# CYP19-3 – Peptidyl-prolyl cis-trans isomerase CYP19-3 in Arabidopsis thaliana

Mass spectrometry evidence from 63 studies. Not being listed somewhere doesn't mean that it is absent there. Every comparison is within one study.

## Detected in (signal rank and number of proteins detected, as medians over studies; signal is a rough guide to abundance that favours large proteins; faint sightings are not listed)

embryo | no. 190 of 1900 (1 study)
mature pollen | no. 310 of 3700 (1 study)
cell suspension culture | no. 380 of 4800 (1 study)
cultured cells | no. 470 of 3500 (3 studies, 280 to 760)
seed | no. 1200 of 7800 (1 study)
seedling (Arabidopsis thaliana with Actinacidiphila cocklensis) | no. 700 of 2400 (1 study)
seedling (Arabidopsis thaliana with Actinacidiphila bryophytorum) | no. 720 of 2400 (1 study)
leaf epidermis | no. 970 of 3700 (1 study)
root | no. 1200 of 4800 (7 studies, 180 to 2100)
seedling | no. 1100 of 3800 (19 studies, middle half 830 to 1400)
whole plant | no. 1200 of 4600 (5 studies, 690 to 1400)
dry seed | no. 1100 of 2800 (1 study)
leaf | no. 1100 of 2600 (11 studies, middle half 990 to 1200)
rosette | no. 1300 of 3100 (4 studies, 820 to 2600)
leaf epidermis (Arabidopsis thaliana with Fusarium graminearum) | no. 1400 of 3600 (1 study)
shoot | no. 1800 of 4400 (5 studies, 450 to 2700)

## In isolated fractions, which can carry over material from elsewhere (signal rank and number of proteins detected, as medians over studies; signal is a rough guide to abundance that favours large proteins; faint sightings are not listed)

cell suspension culture, soluble fraction | no. 260 of 6000 (1 study)
hypocotyl, cytosol | no. 460 of 2900 (1 study)
chloroplasts | no. 900 of 3700 (1 study)
seed, monosomes | no. 1500 of 5900 (1 study)

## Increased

combined high light and chilling stress (72 h) vs control conditions, in Col-0, in rosette leaves of Arabidopsis thaliana Col-0 plants: 1.6x (n=3)
ciaf1-1 mutant vs wild type Col-0, in leaves of mature rosette of Arabidopsis thaliana: 1.3x (n=2)
simultaneous copper and iron deficiency vs control, in rosette leaves of hydroponically grown Arabidopsis thaliana Col-0 plants: 1.5x (n=4)
cold acclimation vs non-acclimated, in apoplastic cell wall-associated proteins extracted with CaCl2 from rosettes of Arabidopsis thaliana accession Col-0: 6.1x (n=4)
carbon starvation vs control with carbon, in Arabidopsis thaliana Col-0 plants: 1.7x (n=4)

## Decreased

72 h vs 48 h after imbibition, in seeds of Arabidopsis thaliana Col-0: 3.8x (n=3)
Cvi-0 vs Col-0, imbibed seeds, monosomal fraction, in seeds of Arabidopsis thaliana accession Cvi-0 vs seeds of Arabidopsis thaliana accession Col-0: 2.4x (n=3)
96 h white light vs 0 h (etiolated), in whole seedlings of Arabidopsis thaliana Col-0 grown 3 days in the dark: 1.6x (n=3)

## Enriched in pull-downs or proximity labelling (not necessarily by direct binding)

IMTACT affinity-purified vs crude mitochondrial fraction, flower buds, in mitochondria from flower buds of Arabidopsis thaliana expressing the IMTACT construct: 1.7x (n=4)
MTF BirA mitochondrial pull-down vs wild-type control pull-down, in streptavidin pull-downs of mitochondria from Arabidopsis thaliana root cell cultures: 3.3x (n=3)
mRACE pull-down of MTF-labelled mitochondria vs wild-type negative control, root cultures, in mRACE affinity purifications from Arabidopsis thaliana root cultures: 3.9x (n=3)
mRACE pull-down of MTF-labelled mitochondria vs wild-type negative control, seedlings, in mRACE affinity purifications from seedlings of Arabidopsis thaliana: 23x (n=4)